**Tet1 (Methylcytosine dioxygenase TET1), Mus musculus**

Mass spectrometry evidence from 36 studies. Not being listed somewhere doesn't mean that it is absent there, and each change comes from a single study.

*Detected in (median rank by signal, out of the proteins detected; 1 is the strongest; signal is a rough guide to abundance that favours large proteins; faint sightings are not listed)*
- pluripotent stem cells — no. 1600 of 7000 (1 study)
- CGR8 cells — no. 1500 of 6000 (1 study)
- gastruloids — no. 1700 of 5000 (1 study)
- embryonic stem cells — no. 1700 of 5100 (20 studies, middle half 1300 to 2200)
- mast cells — no. 3200 of 6600 (1 study)

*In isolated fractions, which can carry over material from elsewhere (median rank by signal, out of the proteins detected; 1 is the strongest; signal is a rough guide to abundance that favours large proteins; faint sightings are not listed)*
- embryonic stem cells, chromatin — no. 280 of 3400 (6 studies, 220 to 620)
- pluripotent stem cells, chromatin — no. 390 of 5600 (1 study)
- embryonic stem cells, nucleus — no. 480 of 4900 (2 studies, 100 to 870)
- embryonic stem cells, mitotic chromosomes — no. 420 of 3100 (1 study)
- embryonic stem cells, nuclear extract — no. 470 of 3200 (2 studies, 300 to 650)
- early differentiated embryonic stem cells, chromatin — no. 660 of 4200 (1 study)
- epiblast stem cells, chromatin — no. 960 of 4000 (1 study)

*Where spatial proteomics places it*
- nuclear chromatin — E14TG2a cells
- chromatin — E14TG2a cells

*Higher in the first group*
- serum/LIF steady state vs 2iL ground state [mouse E14Tg2a embryonic stem cells]: 1.6-fold (n=3)
- epiblast-like stem cells (72 h) vs 2iL ground state [mouse E14Tg2a embryonic stem cells]: 1.5-fold (n=3)
- 2iL to serum/LIF for 3 days vs 2iL [mouse E14Tg2a embryonic stem cells]: 1.7-fold (n=3)
- 2iL to serum/LIF for 7 days vs 2iL [mouse E14Tg2a embryonic stem cells]: 1.9-fold (n=3)
- CHIR99021 only (PD0325901 withdrawn) for 3 days vs 2iL [mouse E14Tg2a embryonic stem cells]: 2-fold (n=3)
- mTOR inhibitor (24 h) vs untreated [mouse E14 embryonic stem cells]: 1.7-fold (n=3)
- mTOR inhibitor (48 h) vs untreated [mouse E14 embryonic stem cells]: 1.6-fold (n=3)

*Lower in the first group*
- 2i + LIF medium vs serum + LIF medium [chromatin purified by SPACE from 46C mouse embryonic stem cells]: 1.5-fold (n=2)
- 2i + LIF medium vs serum + LIF medium [46C mouse embryonic stem cells]: 1.5-fold (n=2)
- 48 h vs 0 h [mouse embryonic stem cell-derived gastruloids]: 4.3-fold (n=3)
- 72 h vs 0 h [mouse embryonic stem cell-derived gastruloids]: 2.2-fold (n=3)
- 96 h vs 0 h [mouse embryonic stem cell-derived gastruloids]: 3.2-fold (n=3)
- 120 h vs 0 h [mouse embryonic stem cell-derived gastruloids]: 6.1-fold (n=3)
- IL-4 and IL-33 vs untreated [cultured primary mouse mast cells]: 1.6-fold (n=4)

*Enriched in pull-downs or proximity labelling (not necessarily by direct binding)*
- Mta2-GFP pull-down vs untagged control pull-down, both after Mbd3 deletion [anti-GFP pull-downs from nuclear extracts of mouse E14 embryonic stem cells]: 3-fold (n=3, technical repeats)
- CBX7-TAF3 dual reader-BASU pull-down vs nuclear BASU alone [streptavidin pull-downs of nuclear lysates from mouse embryonic stem cells expressing BASU-tagged constructs]: 2.2-fold (n=4)
- TAF3 reader-BASU pull-down vs nuclear BASU alone [streptavidin pull-downs of nuclear lysates from mouse embryonic stem cells expressing BASU-tagged constructs]: 4.9-fold (n=4)
- flow-sorted mitotic chromosomes vs mitotic lysate pellet [mitotic lysate pellet of metaphase-arrested mouse E14Tg2a embryonic stem cells]: 4.1-fold (n=3)
- TET1 pull-down from wild-type cells vs Tet1 knockout cells [anti-TET1 ChIP-MS pull-downs from mouse embryonic stem cells grown in serum plus LIF]: 2600-fold (n=3)
- anti-ESRRB IP vs control antibody IP, asynchronous cells [control-antibody and anti-ESRRB chromatin immunoprecipitates from crosslinked mouse E14 embryonic stem cells]: quantified only in Asyn ESRRB IP (n=3)
- biotin-labelled p300 proximity pull-down vs no-biotin control [streptavidin pull-downs from mouse embryonic stem cells expressing a p300 proximity-labelling fusion]: quantified only in Plus biotin (n=6)

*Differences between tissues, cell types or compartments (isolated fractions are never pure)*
- nuclear extract vs cytosolic fraction [fractions of E14 mouse embryonic stem cells]: 14-fold higher (n=2)

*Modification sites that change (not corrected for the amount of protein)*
- S2024 phosphorylation (Q3URK3): etoposide (0.5 µM, 4 h) vs untreated [mouse embryonic stem cells grown in SILAC medium]: 2.2-fold lower (n=2)
- S854 phosphorylation (Q3URK3): etoposide (0.5 µM, 4 h) vs untreated [mouse embryonic stem cells grown in SILAC medium]: 1.7-fold lower (n=2)
- S950 phosphorylation (Q3URK3): etoposide (0.5 µM, 4 h) vs untreated [mouse embryonic stem cells grown in SILAC medium]: 5.6-fold lower (n=2)
- T1056 phosphorylation (Q3URK3): etoposide (0.5 µM, 4 h) vs untreated [mouse embryonic stem cells grown in SILAC medium]: 6.5-fold lower (n=2)